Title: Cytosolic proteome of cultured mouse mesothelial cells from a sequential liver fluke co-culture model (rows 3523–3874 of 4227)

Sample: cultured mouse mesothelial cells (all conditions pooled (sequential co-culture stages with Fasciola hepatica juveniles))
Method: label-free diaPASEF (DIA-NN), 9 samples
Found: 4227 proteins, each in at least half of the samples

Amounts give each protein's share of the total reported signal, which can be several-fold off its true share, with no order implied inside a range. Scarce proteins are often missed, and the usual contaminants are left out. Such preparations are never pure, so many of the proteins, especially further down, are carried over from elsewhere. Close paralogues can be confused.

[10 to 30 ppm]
Aaas (Aladin); Acox1 (Peroxisomal acyl-coenzyme A oxidase 1); Acsl4 (Long-chain-fatty-acid--CoA ligase 4); Acsl5 (Long-chain-fatty-acid--CoA ligase 5); Actr5 (Actin-related protein 5); Adnp (Activity-dependent neuroprotector homeobox protein); Ajuba (LIM domain-containing protein ajuba); Akap9 (A-kinase anchor protein 9); Anapc11 (Anaphase-promoting complex subunit 11); Apba3 (Amyloid-beta A4 precursor protein-binding family A member 3); Arhgap12 (Rho GTPase-activating protein 12); Arhgap29 (Rho GTPase-activating protein 29); Arhgap5 (Rho GTPase-activating protein 5).
Arhgef10 (Rho guanine nucleotide exchange factor 10); Arl5a (ADP-ribosylation factor-like protein 5A); Armcx3 (Armadillo repeat-containing X-linked protein 3); Armt1 (Damage-control phosphatase ARMT1); Atad3a (ATPase family AAA domain-containing protein 3A); Atg12 (Ubiquitin-like protein ATG12); Atg13 (Autophagy-related protein 13); Atn1 (Atrophin-1); Avl9 (Late secretory pathway protein AVL9 homolog); Becn1 (Beclin-1); Bloc1s5 (Biogenesis of lysosome-related organelles complex 1 subunit 5); Camsap1 (Calmodulin-regulated spectrin-associated protein 1); Camsap2 (Calmodulin-regulated spectrin-associated protein 2).
Cask (Peripheral plasma membrane protein CASK); Ccdc88a (Girdin); Ccnb1 (G2/mitotic-specific cyclin-B1); Ccnl2 (Cyclin-L2); Cep41 (Centrosomal protein of 41 kDa); Chd2/Chd1 (Chromodomain-helicase-DNA-binding protein 2); Chtop (Chromatin target of PRMT1 protein); Cnot8 (CCR4-NOT transcription complex subunit 8); Coil (Coilin); Cpsf4 (Cleavage and polyadenylation specificity factor subunit 4); Cwf19l2 (CWF19-like protein 2); Dclk1 (Serine/threonine-protein kinase DCLK1); Ddx55 (ATP-dependent RNA helicase DDX55).
Decr1 (2,4-dienoyl-CoA reductase [(3E)-enoyl-CoA-producing], mitochondrial); Dennd2a (DENN domain-containing protein 2A); Depdc5 (GATOR1 complex protein DEPDC5); Dhx33 (ATP-dependent RNA helicase DHX33); Dhx35 (Probable ATP-dependent RNA helicase DHX35); Diaph3 (Protein diaphanous homolog 3); Dlg3 (Disks large homolog 3); Dmd (Dystrophin); Dnajc10 (DnaJ homolog subfamily C member 10); Dnajc3 (DnaJ homolog subfamily C member 3); Egln1 (Egl nine homolog 1); Epha2 (Ephrin type-A receptor 2); Ergic1 (Endoplasmic reticulum-Golgi intermediate compartment protein 1).
Fblim1 (Filamin-binding LIM protein 1); Fbxl15 (F-box/LRR-repeat protein 15); Fbxl19 (F-box/LRR-repeat protein 19); Fbxl20 (F-box/LRR-repeat protein 20); Fgfr1op2 (FGFR1 oncogene partner 2 homolog); Flot1 (Flotillin-1); Fnbp1l (Formin-binding protein 1-like); Foxk1 (Forkhead box protein K1); Frmd8 (FERM domain-containing protein 8); Gcc2 (GRIP and coiled-coil domain-containing protein 2); Gins2 (DNA replication complex GINS protein PSF2); Gna11 (Guanine nucleotide-binding protein subunit alpha-11); Gnaq (Guanine nucleotide-binding protein G(q) subunit alpha).
Gnb4 (Guanine nucleotide-binding protein subunit beta-4); Gpc1 (Glypican-1); Gpn1 (GPN-loop GTPase 1); Grk4/Grk6 (G protein-coupled receptor kinase 4); Grm1 (Metabotropic glutamate receptor 1); Grsf1 (G-rich sequence factor 1); Gtf2h2 (General transcription factor IIH subunit 2); Hace1 (E3 ubiquitin-protein ligase HACE1); Hcfc2 (Host cell factor 2); Hdac7 (Histone deacetylase 7); Hddc3 (Guanosine-3',5'-bis(diphosphate) 3'-pyrophosphohydrolase MESH1); Hdgfl3 (Hepatoma-derived growth factor-related protein 3); Heatr5a (HEAT repeat-containing protein 5A).
Hells (Lymphocyte-specific helicase); Helz (Probable helicase with zinc finger domain); Herc1 (HECT-type E3 ubiquitin transferase); Hip1r (Huntingtin-interacting protein 1-related protein); Hook2 (Protein Hook homolog 2); Hspa13 (Heat shock 70 kDa protein 13); Ibtk (Inhibitor of Bruton tyrosine kinase); Imp3 (U3 small nucleolar ribonucleoprotein protein IMP3); Ints1 (Integrator complex subunit 1); Ints3 (Integrator complex subunit 3); Isy1 (Pre-mRNA-splicing factor ISY1 homolog); Itch (E3 ubiquitin-protein ligase Itchy); Itsn2 (Intersectin-2).
Jak1 (Tyrosine-protein kinase JAK1); Kctd10 (BTB/POZ domain-containing adapter for CUL3-mediated RhoA degradation protein 3); Kif7 (Kinesin-like protein KIF7); Kin (DNA/RNA-binding protein KIN17); Kmt2a (Histone-lysine N-methyltransferase 2A); Ktn1 (Kinectin); Lama5 (Laminin subunit alpha-5); Lats1 (Serine/threonine-protein kinase LATS1); Ldlr (Low-density lipoprotein receptor); Llph (Protein LLP homolog); Lman2l (VIP36-like protein); Lrp1 (Prolow-density lipoprotein receptor-related protein 1); M6pr (Cation-dependent mannose-6-phosphate receptor).
Magi1 (Membrane-associated guanylate kinase, WW and PDZ domain-containing protein 1); Man2a1 (Alpha-mannosidase 2); Map2k6 (Dual specificity mitogen-activated protein kinase kinase 6); Mapre2 (Microtubule-associated protein RP/EB family member 2); Mcrip2 (MAPK regulated corepressor interacting protein 2); Med23 (Mediator of RNA polymerase II transcription subunit 23); Med24 (Mediator of RNA polymerase II transcription subunit 24); Med28 (Mediator of RNA polymerase II transcription subunit 28); Med4 (Mediator of RNA polymerase II transcription subunit 4); Mex3d (RNA-binding protein MEX3D); Mid1 (E3 ubiquitin-protein ligase Midline-1); Mlst8 (Target of rapamycin complex subunit LST8); Mon1b (Vacuolar fusion protein MON1 homolog B).
Morc3 (MORC family CW-type zinc finger protein 3); Mrps27 (Small ribosomal subunit protein mS27); Mtfr1l (Mitochondrial fission regulator 1-like); Naa38 (N-alpha-acetyltransferase 38, NatC auxiliary subunit); Napg (Gamma-soluble NSF attachment protein); Ndel1 (Nuclear distribution protein nudE-like 1); Ndufaf7 (Protein arginine methyltransferase NDUFAF7, mitochondrial); Nfu1 (NFU1 iron-sulfur cluster scaffold homolog, mitochondrial); Nhlrc3 (NHL repeat-containing protein 3); Nhsl3 (NHS-like protein 3); Nifk (MKI67 FHA domain-interacting nucleolar phosphoprotein); Nipbl (Nipped-B-like protein); Nr1d1 (Nuclear receptor subfamily 1 group D member 1).
Nsdhl (Sterol-4-alpha-carboxylate 3-dehydrogenase, decarboxylating); Oga (Protein O-GlcNAcase); Otub2 (Ubiquitin thioesterase OTUB2); Otud5 (OTU domain-containing protein 5); Pafah2 (Platelet-activating factor acetylhydrolase 2, cytoplasmic); Pak4 (Serine/threonine-protein kinase PAK 4); Pan3 (PAN2-PAN3 deadenylation complex subunit Pan3); Pask (PAS domain-containing serine/threonine-protein kinase); Paxbp1 (PAX3- and PAX7-binding protein 1); Pcbp3 (Poly(rC)-binding protein 3); Pccb (Propionyl-CoA carboxylase beta chain, mitochondrial); Pcf11 (Pre-mRNA cleavage complex 2 protein Pcf11); Pcyox1 (Prenylcysteine oxidase 1).
Pdrg1 (p53 and DNA damage-regulated protein 1); Pfkfb3 (6-phosphofructo-2-kinase/fructose-2,6-biphosphatase 3); Pgam5 (Serine/threonine-protein phosphatase PGAM5, mitochondrial); Phaf1 (Phagosome assembly factor 1); Pitpnm1 (Membrane-associated phosphatidylinositol transfer protein 1); Pla2g6 (85/88 kDa calcium-independent phospholipase A2); Plekha1 (Pleckstrin homology domain-containing family A member 1); Plod1 (Procollagen-lysine,2-oxoglutarate 5-dioxygenase 1); Plxnb2 (Plexin-B2); Pmvk (Phosphomevalonate kinase); Pnisr (Arginine/serine-rich protein PNISR); Poglut2 (Protein O-glucosyltransferase 2); Polr2j (DNA-directed RNA polymerase II subunit RPB11).
Ppil2 (RING-type E3 ubiquitin-protein ligase PPIL2); Ppp1r14b (Protein phosphatase 1 regulatory subunit 14B); Prkdc (DNA-dependent protein kinase catalytic subunit); Prkra (Interferon-inducible double-stranded RNA-dependent protein kinase activator A); Pros1 (Vitamin K-dependent protein S); Ptpn1 (Tyrosine-protein phosphatase non-receptor type 1); Pygm (Glycogen phosphorylase, muscle form); Pygo2 (Pygopus 2); Pyroxd1 (Pyridine nucleotide-disulfide oxidoreductase domain-containing protein 1); Rad1 (Cell cycle checkpoint protein RAD1); Raf1 (RAF proto-oncogene serine/threonine-protein kinase); Rala (Ras-related protein Ral-A); Ralb (Ras-related protein Ral-B).
Rasa3 (Ras GTPase-activating protein 3); Rbfox2 (RNA binding protein fox-1 homolog 2); Rbm19 (Probable RNA-binding protein 19); Rbm3 (RNA-binding protein 3); Rbm34 (RNA-binding protein 34); Rgs10 (Regulator of G-protein signaling 10); Rpl22l1 (Ribosomal protein eL22-like 1); Rras2 (Ras-related protein R-Ras2); Rrn3 (RNA polymerase I-specific transcription initiation factor RRN3); Rsl24d1 (Probable ribosome biogenesis protein RLP24); Rtf2 (Replication termination factor 2); Sardh (Sarcosine dehydrogenase, mitochondrial); Scaper (S phase cyclin A-associated protein in the ER).
Scfd2 (Sec1 family domain-containing protein 2); Seh1l (Nucleoporin SEH1); Setd2 (Histone-lysine N-methyltransferase SETD2); Setd6 (N-lysine methyltransferase SETD6); Sfn (14-3-3 protein sigma); Sfxn1 (Sideroflexin-1); Sirt1 (NAD-dependent protein deacetylase sirtuin-1); Skt (Sickle tail protein); Slc1a5 (Neutral amino acid transporter B(0)); Smarcad1 (SWI/SNF-related matrix-associated actin-dependent regulator of chromatin subfamily A containing DEAD/H box 1); Smarcb1 (SWI/SNF-related matrix-associated actin-dependent regulator of chromatin subfamily B member 1); Smg5 (Nonsense-mediated mRNA decay factor SMG5); Smn1 (Survival motor neuron protein).
Smyd3 (Histone-lysine N-methyltransferase SMYD3); Sorbs1 (Sorbin and SH3 domain-containing protein 1); Sparc (SPARC); Spart (Spartin); Spen (Msx2-interacting protein); Spin1 (Spindlin-1); Spn (Leukosialin); Sra1 (Steroid receptor RNA activator 1); Srcap (Snf2-related CREBBP activator protein); Srek1 (Splicing regulatory glutamine/lysine-rich protein 1); Ssh2 (Protein phosphatase Slingshot homolog 2); Stard13 (StAR-related lipid transfer protein 13); Stat2 (Signal transducer and activator of transcription 2).
Strip2 (Striatin-interacting proteins 2); Stx12 (Syntaxin-12); Sufu (Suppressor of fused homolog); Syf2 (Pre-mRNA-splicing factor SYF2); Syne2 (Nesprin-2); Taok1 (Serine/threonine-protein kinase TAO1); Tarbp1 (tRNA (guanosine(18)-2'-O)-methyltransferase TARBP1); Tarbp2 (RISC-loading complex subunit TARBP2); Tex30 (Testis-expressed protein 30); Tfcp2 (Alpha-globin transcription factor CP2); Tinagl1 (Tubulointerstitial nephritis antigen-like); Tle5 (TLE family member 5); Tm9sf2 (Transmembrane 9 superfamily member 2).
Tm9sf3 (Transmembrane 9 superfamily member 3); Tm9sf4 (Transmembrane 9 superfamily member 4); Tmed5 (Transmembrane emp24 domain-containing protein 5); Tnrc6b (Trinucleotide repeat-containing gene 6B protein); Tox4 (TOX high mobility group box family member 4); Tpx2 (Targeting protein for Xklp2); Trappc2l (Trafficking protein particle complex subunit 2-like protein); Trpc4ap (Short transient receptor potential channel 4-associated protein); Tsen54 (tRNA-splicing endonuclease subunit Sen54); Uqcrc1 (Cytochrome b-c1 complex subunit 1, mitochondrial); Urgcp (Up-regulator of cell proliferation); Uxt (Protein UXT); Vapb (Vesicle-associated membrane protein-associated protein B).
Vps8 (Vacuolar protein sorting-associated protein 8 homolog); Vrk1 (Serine/threonine-protein kinase VRK1); Vti1a (Vesicle transport through interaction with t-SNAREs homolog 1A); Wdr13 (WD repeat-containing protein 13); Wdr35 (WD repeat-containing protein 35); Wdr36 (WD repeat domain 36); Wwp2 (NEDD4-like E3 ubiquitin-protein ligase WWP2); Xiap (E3 ubiquitin-protein ligase XIAP); Xpo6 (Exportin-6); Ypel5 (Protein yippee-like 5); Ythdf2 (YTH domain-containing family protein 2); Znf638 (Zinc finger protein 638); Znf687 (Zinc finger protein 687).
Znf787 (Zinc finger protein 787).

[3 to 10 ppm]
Abl2 (Tyrosine-protein kinase ABL2); Acot8 (Acyl-coenzyme A thioesterase 8); Acp2 (Lysosomal acid phosphatase); Acsf2 (Medium-chain acyl-CoA ligase ACSF2, mitochondrial); Alg13 (UDP-N-acetylglucosamine transferase subunit ALG13); Ank2 (Ankyrin-2); Ankhd1 (Ankyrin repeat and KH domain containing 1); Aox1 (Aldehyde oxidase 1); Arhgap23 (Rho GTPase-activating protein 23); Atp2b1 (Plasma membrane calcium-transporting ATPase 1); Atpaf1 (ATP synthase mitochondrial F1 complex assembly factor 1); Bin3 (Bridging integrator 3); Brap (BRCA1-associated protein); Cab39l (Calcium-binding protein 39-like).
Cdk19 (Cyclin-dependent kinase 19); Chek1 (Serine/threonine-protein kinase Chk1); Clip2 (CAP-Gly domain-containing linker protein 2); Cpt2 (Carnitine O-palmitoyltransferase 2, mitochondrial); Creb1 (Cyclic AMP-responsive element-binding protein 1); Cstf3 (Cleavage stimulation factor subunit 3); Dab2ip (Disabled homolog 2-interacting protein); Dicer1 (Endoribonuclease Dicer); Dlg5 (Disks large homolog 5); Dock5 (Dedicator of cytokinesis protein 5); Dtnbp1 (Dysbindin); Dym (Dymeclin); Dynlt1 (Dynein light chain Tctex-type 1); Dyrk1a (Dual specificity tyrosine-phosphorylation-regulated kinase 1A).
Erbin (Erbin); Ercc4 (DNA repair endonuclease XPF); Fahd2a (Oxaloacetate tautomerase Fahd2a, mitochondrial); Fem1b (Protein fem-1 homolog B); Fkbp7 (Peptidyl-prolyl cis-trans isomerase FKBP7); Fnbp1 (Formin-binding protein 1); Gatad2b (Transcriptional repressor p66-beta); Gkap1 (G kinase-anchoring protein 1); Glcci1 (Glucocorticoid-induced transcript 1 protein); Gpc6 (Glypican-6); Gpn2 (GPN-loop GTPase 2); Gtf2h4 (General transcription factor IIH subunit 4); Gtf3c2 (General transcription factor 3C polypeptide 2); Heatr5b (HEAT repeat-containing protein 5B).
Hmgn1 (Non-histone chromosomal protein HMG-14); Id3 (DNA-binding protein inhibitor ID-3); Ift74 (Intraflagellar transport protein 74 homolog); Ints8 (Integrator complex subunit 8); Iqsec1 (IQ motif and SEC7 domain-containing protein 1); Iscu (Iron-sulfur cluster assembly enzyme ISCU); Kif23 (Kinesin-like protein KIF23); Knstrn (Small kinetochore-associated protein); Lrch4 (Leucine-rich repeat and calponin homology domain-containing protein 4); Magi3 (Membrane-associated guanylate kinase, WW and PDZ domain-containing protein 3); Map3k7 (Mitogen-activated protein kinase kinase kinase 7); Mbnl3 (Muscleblind-like protein 3); Med15 (Mediator of RNA polymerase II transcription subunit 15); Mmut (Methylmalonyl-CoA mutase, mitochondrial).
Mtmr1 (Phosphatidylinositol-3-phosphate phosphatase MTMR1); Mtmr12 (Myotubularin-related protein 12); Ndor1 (NADPH-dependent diflavin oxidoreductase 1); Nfat5 (Nuclear factor of activated T-cells 5); Nipsnap3b (Protein NipSnap homolog 3B); Nol8 (Nucleolar protein 8); Nphp1 (Nephrocystin-1); Nsmce1 (Non-structural maintenance of chromosomes element 1 homolog); Nt5c3a (Cytosolic 5'-nucleotidase 3A); Pacsin3 (Protein kinase C and casein kinase II substrate protein 3); Pgghg (Protein-glucosylgalactosylhydroxylysine glucosidase); Phc3 (Polyhomeotic-like protein 3); Pip5k1a (Phosphatidylinositol 4-phosphate 5-kinase type-1 alpha); Polb (DNA polymerase beta).
Ppp6r2 (Serine/threonine-protein phosphatase 6 regulatory subunit 2); Praf2 (PRA1 family protein 2); Prkrip1 (PRKR-interacting protein 1); Ptp4a2 (Protein tyrosine phosphatase type IVA 2); R3hdm1 (R3H domain containing 1); Rb1 (Retinoblastoma-associated protein); Rbsn (Rabenosyn-5); Rif1 (Telomere-associated protein RIF1); Rnf114 (E3 ubiquitin-protein ligase RNF114); Rnf25 (E3 ubiquitin-protein ligase RNF25); Rnf31 (E3 ubiquitin-protein ligase RNF31); Rngtt (mRNA-capping enzyme); rp9 (Retinitis pigmentosa 9 protein homolog); Sdf4 (45 kDa calcium-binding protein).
Slc25a40 (Mitochondrial glutathione transporter SLC25A40); Smurf2 (E3 ubiquitin-protein ligase SMURF2); Sos2/Sos1 (Son of sevenless homolog 2); Srsf9 (Serine/arginine-rich splicing factor 9); Stxbp5 (Syntaxin-binding protein 5); Supt7l (STAGA complex 65 subunit gamma); Tax1bp3 (Tax1-binding protein 3); Tbl3 (Transducin beta-like protein 3); Tdp1 (Tyrosyl-DNA phosphodiesterase 1); Timm8a1 (Mitochondrial import inner membrane translocase subunit Tim8 A); Tomm22 (Mitochondrial import receptor subunit TOM22 homolog); Trim3 (Tripartite motif-containing protein 3); Trit1 (tRNA dimethylallyltransferase); Ttc21b (Tetratricopeptide repeat protein 21B).
Ubr1 (E3 ubiquitin-protein ligase UBR1); Ubxn6 (UBX domain-containing protein 6); Usp32 (Ubiquitin carboxyl-terminal hydrolase 32); Uvrag (UV radiation resistance-associated protein); Wdr41 (WD repeat-containing protein 41); Zgpat (Zinc finger CCCH-type with G patch domain-containing protein).